# Sus scrofa XP_003121938.1 40S ribosomal protein S6 isoform X1

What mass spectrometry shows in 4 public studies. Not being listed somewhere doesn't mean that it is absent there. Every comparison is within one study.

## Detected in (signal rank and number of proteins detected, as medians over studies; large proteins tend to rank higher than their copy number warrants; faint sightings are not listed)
  muscle satellite cells  rank 110 of 2700 (1 study)
  mandibular alveolar bone  rank 150 of 400 (1 study)
  maxillary alveolar bone  rank 160 of 430 (1 study)
  skeletal muscle (upper arm)  rank 430 of 1600 (1 study)
  skeletal muscle (thigh)  rank 450 of 1700 (1 study)
  skeletal muscle  rank 450 of 1800 (2 studies, 340 to 570)
  heart  rank 560 of 1700 (1 study)
  triceps brachii muscle  rank 550 of 950 (1 study)
  biceps femoris muscle  rank 590 of 910 (1 study)